Homo sapiens H3-4 (Histone H3.1t) [Q16695]

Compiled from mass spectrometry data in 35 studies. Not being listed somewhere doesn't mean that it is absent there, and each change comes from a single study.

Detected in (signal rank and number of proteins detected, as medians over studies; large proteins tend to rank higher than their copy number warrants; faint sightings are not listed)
  urinary bladder | no. 59 of 4600 (1 study)
  T-ALL cells | no. 110 of 7500 (1 study)
  skull | no. 79 of 3300 (1 study)
  iPSC-derived neural stem cells (Homo sapiens with Zika virus) | no. 68 of 1500 (1 study)
  dental plaque (microbial community with Homo sapiens) | no. 94 of 2500 (1 study)
  OECM-1 cells | no. 160 of 6700 (1 study)
  iPSC-derived neural stem cells (Homo sapiens with Dengue virus) | no. 92 of 1500 (1 study)
  medulloblastoma | no. 210 of 7200 (1 study)
  iPSC-derived neural stem cells | no. 100 of 1500 (1 study)
  K029A cells | no. 310 of 6600 (1 study)
  HaCaT cells (Homo sapiens with Human alphaherpesvirus 1) | no. 400 of 6600 (1 study)
  pleura | no. 700 of 5500 (1 study)
  blood neutrophils | no. 620 of 3300 (4 studies, 9 to 2200)
  vitreous humor | no. 330 of 560 (1 study)
  liver spheroids | no. 580 of 1300 (1 study)
  HCC827 cells | no. 660 of 960 (1 study)
  substantia nigra | no. 1700 of 5200 (1 study)
  dermal microvascular endothelial cells | no. 2200 of 6500 (1 study)
  ACH-3P cells | no. 1400 of 2600 (1 study)
  SNU-C5 cells (Homo sapiens with Escherichia coli) | no. 3000 of 9100 (1 study)
  SNU-C5 cells | no. 2900 of 8000 (1 study)
  OCI cells | no. 2000 of 2900 (1 study)

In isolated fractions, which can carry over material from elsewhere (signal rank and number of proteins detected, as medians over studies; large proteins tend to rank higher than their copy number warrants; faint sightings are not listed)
  bronchial epithelial cells, mucus | no. 63 of 4000 (1 study)
  nasal epithelial cells, mucus | no. 100 of 4000 (1 study)
  wound fluid, peptide fraction (<30 kDa filtrate) | no. 230 of 840 (1 study)
  K562 cells, lysosomes | no. 620 of 3700 (1 study)

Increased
  H9 human embryonic stem cells differentiating into induced neurons by NGN2 induction | day 8 vs day 0 of neuronal differentiation | 1.6× (n=2)
  H9 human embryonic stem cells differentiating into induced neurons by NGN2 induction | day 12 vs day 0 of neuronal differentiation | 1.4× (n=2)
  formalin-fixed paraffin-embedded kidney explant tissue from humans | diabetic kidney disease vs non-diseased kidney | 1.7× (n=5)
  human NCI-H1944 lung adenocarcinoma cells | IFN-γ (24 h) vs no IFN-γ, both with PTP4A1 siRNA | 1.3× (n=3)

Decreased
  human EW-1 Ewing sarcoma cells with doxycycline-inducible EWSR1-FLI1 shRNA | doxycycline-induced EWSR1-FLI1 knockdown vs untreated | 1.8× (n=3)
  human EW-7 Ewing sarcoma cells with doxycycline-inducible EWSR1-FLI1 shRNA | doxycycline-induced EWSR1-FLI1 knockdown vs untreated | 1.9× (n=3)
  chronically BRAF-inhibitor adapted human K029A melanoma cells | pitavastatin (24 h) vs DMSO, in LacZ-expressing cells | 1.6× (n=3)
  lysosomes isolated by Lyso-IP from human K562 CRISPRi cells (total lysosomal extract) | MYLIP knockdown vs non-targeting control | 2.1× (n=3)
  lysosomes isolated by Lyso-IP from human K562 CRISPRi cells (total lysosomal extract) | ATP6V1E1 knockdown vs non-targeting control | 4.5× (n=3)
  human MCF10A cells | TGF-β1 (10 days) vs untreated | 1.4× (n=2)
  human MIA PaCa-2 pancreatic cancer cells | JPH203 vs untreated | 2.1× (n=3)

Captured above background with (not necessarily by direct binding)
  streptavidin pull-downs of miniTurbo proximity labelling in human Flp-In T-REx 293 cells | RIPK2-miniTurbo pull-down vs GFP-miniTurbo, both DMSO | 2.2× (n=3)

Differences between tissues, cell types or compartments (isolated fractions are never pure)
  Homo sapiens | PC3 vs 22RV1 cells, both vehicle controls in full medium | 3.9× higher (n=2)

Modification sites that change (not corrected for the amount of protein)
  S29 phosphorylation (Q16695): human HCT116 cells | Salmonella infection (2 h) vs uninfected | 2.2× lower (n=3)
  S29 phosphorylation (Q16695): human HCT116 cells | Salmonella infection for 2 h vs 30 min | 1.8× lower (n=3)
  S29 phosphorylation (Q16695): human MCF7 breast cancer cells | long-term estrogen-deprived (LTED) vs parental, both serum-starved and unstimulated | 5.8× higher (n=3)
  S29 phosphorylation (Q16695): human MCF7 breast cancer cells | tamoxifen-resistant (TAMR) vs parental, both serum-starved and unstimulated | 4.7× higher (n=3)